== Compounds identified in hindgut samples of wild-caught Kyphosus cinerascens ==

In kyphosid sea chubs the hindgut is the main chamber where microbes ferment seaweed. These hindgut samples came from K. cinerascens caught in the wild. Compounds were named by matching fragment spectra against reference libraries.

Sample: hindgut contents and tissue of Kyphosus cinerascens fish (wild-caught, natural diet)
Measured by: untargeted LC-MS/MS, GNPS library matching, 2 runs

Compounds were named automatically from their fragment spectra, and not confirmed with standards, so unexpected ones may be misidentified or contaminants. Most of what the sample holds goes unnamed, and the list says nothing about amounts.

Name,Runs identified in
Tryptophan,2/2
Tyrosine,2/2
12-Ketolithocholic acid,1/2
Lithocholic acid,1/2
Phenylalanine,1/2
Phenylalanyl-tryptophan,1/2

Lithocholic and 12-ketolithocholic acids are secondary bile acids formed by bacterial modification of host bile acids. The list is very short, so many compounds present were probably not detected.